== Mus musculus Ccdc57 (Coiled-coil domain-containing protein 57) [Q6PHN1] ==

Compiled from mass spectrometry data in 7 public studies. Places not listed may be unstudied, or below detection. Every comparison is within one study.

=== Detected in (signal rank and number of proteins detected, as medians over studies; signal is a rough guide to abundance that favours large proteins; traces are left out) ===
• cortical GFP-negative cells [rank 2100 of 3200 (1 study)]
• sperm [rank 2600 of 4200 (1 study)]
• lung [rank 3500 of 7400 (2 studies, 3300 to 3600)]

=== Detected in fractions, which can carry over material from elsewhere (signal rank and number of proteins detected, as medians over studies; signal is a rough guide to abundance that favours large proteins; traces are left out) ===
• prefrontal cortex, synaptic membranes [rank 450 of 3100 (1 study)]
• hippocampus, synaptic membranes [rank 540 of 2900 (1 study)]
• cerebellum, synaptic membranes [rank 620 of 3000 (1 study)]
• striatum, synaptic membranes [rank 680 of 3000 (1 study)]

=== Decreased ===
• old (24 months) vs young (3 months), in whole lung of C57BL/6 mice: quantified only in young (n=4)
• early diplotene vs late pachytene spermatocytes, in sorted male germ cells from mouse testis: quantified only in Late pachytene (n=3)

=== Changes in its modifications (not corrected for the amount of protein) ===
• S517 phosphorylation (Q6PHN1): ruxolitinib and EPO vs EPO alone, wild-type JAK2, in mouse Ba/F3 pro-B cells expressing JAK2: 1.6-fold lower (n=4)